# Snca Alpha-synuclein, Rattus norvegicus

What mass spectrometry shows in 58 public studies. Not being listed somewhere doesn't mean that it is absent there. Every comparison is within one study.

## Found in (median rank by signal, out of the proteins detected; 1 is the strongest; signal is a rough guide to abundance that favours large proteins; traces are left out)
  medial prefrontal cortex; no. 10 of 4500 (1 study)
  nucleus accumbens; no. 39 of 5900 (2 studies, 25 to 53)
  frontal cortex; no. 76 of 5800 (2 studies, 61 to 92)
  neocortex; no. 77 of 3300 (1 study)
  hippocampus; no. 85 of 4000 (11 studies, middle half 48 to 130)
  medial amygdala; no. 110 of 4500 (1 study)
  brain; no. 110 of 3200 (9 studies, middle half 90 to 220)
  cerebral cortex; no. 200 of 3900 (1 study)
  cerebellum molecular layer; no. 250 of 5100 (1 study)
  visual cortex; no. 180 of 1900 (1 study)
  trigeminal ganglion; no. 380 of 4800 (1 study)
  cerebellar white matter; no. 500 of 4900 (1 study)
  cortical neurons; no. 420 of 3300 (2 studies, 330 to 520)
  lateral septum; no. 520 of 3800 (1 study)
  left atrium; no. 740 of 5600 (1 study)
  INS-1E cells; no. 1000 of 10000 (1 study)
  right atrium; no. 870 of 5700 (1 study)
  retina; no. 220 of 350 (1 study)
  spinal cord; no. 1000 of 6200 (3 studies, 220 to 1800)
  INS-1 832/13 cells; no. 780 of 3200 (1 study)
  spinal dorsal horn; no. 640 of 1700 (1 study)
  blood; no. 660 of 1400 (1 study)
  ependymal cells; no. 640 of 1100 (1 study)
  cochlea; no. 1100 of 2000 (1 study)
  spleen; no. 1500 of 2600 (1 study)
  heart; no. 1900 of 3200 (2 studies, 720 to 3100)
  neurointermediate lobe of pituitary; no. 2900 of 7400 (2 studies, 2000 to 3800)
  testis; no. 2000 of 3000 (2 studies, 1900 to 2000)
  right ventricle; no. 2900 of 5300 (1 study)
  prostate; no. 2500 of 3900 (1 study)
  primitive heart tube; no. 3400 of 7100 (1 study)
  submandibular gland; no. 2900 of 4700 (1 study)
  heart primordium; no. 4000 of 7200 (1 study)
  left ventricle; no. 3500 of 5400 (1 study)

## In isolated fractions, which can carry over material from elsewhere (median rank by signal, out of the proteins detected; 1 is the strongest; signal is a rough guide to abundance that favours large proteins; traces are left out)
  striatum, membranes; no. 78 of 2400 (1 study)
  frontal cortex, synaptosomes; no. 130 of 6700 (1 study)
  hippocampus, synaptoneurosomes; no. 240 of 3800 (1 study)
  prefrontal cortex, cytosol; no. 190 of 1200 (2 studies, 190 to 200)
  INS-1E cells, cytoplasm; no. 630 of 6800 (1 study)
  cultured neurons, membranes; no. 530 of 2300 (1 study)
  prefrontal cortex, synaptosomes; no. 510 of 1800 (1 study)

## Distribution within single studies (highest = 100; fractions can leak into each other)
  left atrium 100, right atrium 55, right ventricle 8, left ventricle 5
  brain 100, spleen 2, testis 1, heart 1, down to liver 1
  fractions of INS-1E cells: cytoplasm 100, whole 61, membranes 6, nucleus 5

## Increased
  4 h after 13.5 min ischemia-reperfusion vs early time point, without preconditioning — left ventricular myocardium of adult male Sprague-Dawley rats — 1.6-fold (n=8)

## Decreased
  MCAO with 7 days reperfusion vs sham — right cerebral cortex of adult rats — 2-fold (n=4)
  MCAO with 14 days reperfusion vs sham — right cerebral cortex of adult rats — 1.8-fold (n=4)

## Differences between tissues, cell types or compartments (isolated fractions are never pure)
  synaptic vesicle fraction vs synaptosome fraction — Rattus norvegicus brain — 31-fold lower (n=3)
  brain vs liver — Rattus norvegicus — quantified only in brain (n=3)
  defect callus with scaffold vs contralateral bone, diabetic rats, 21 days — femoral bone tissue of rats — 1.4-fold higher (n=4)
  membrane fraction vs total lysate — Rattus norvegicus INS-1E cells — 11-fold lower (n=3)
  nucleus vs total lysate — Rattus norvegicus INS-1E cells — 7.2-fold lower (n=3)
  left atrium vs left ventricle — heart tissue of rats — 20-fold higher (n=3)
  liver vs brain — Rattus norvegicus — 230-fold lower (n=8, technical repeats)
  right atrium vs right ventricle — heart tissue of rats — 6.8-fold higher (n=3)